**EIF2AK2, Eukaryotic translation initiation factor 2 alpha kinase 2 in Chlorocebus sabaeus**

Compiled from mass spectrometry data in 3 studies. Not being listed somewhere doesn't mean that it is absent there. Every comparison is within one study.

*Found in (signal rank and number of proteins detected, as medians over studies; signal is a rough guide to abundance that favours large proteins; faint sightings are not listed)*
  COS-7 cells — no. 1100 of 7900 (1 study)
  Vero E6 cells (Chlorocebus sabaeus with Severe acute respiratory syndrome coronavirus 2) — no. 2200 of 5200 (2 studies, 1100 to 3400)
  Vero E6 cells — no. 2300 of 5100 (2 studies, 1000 to 3500)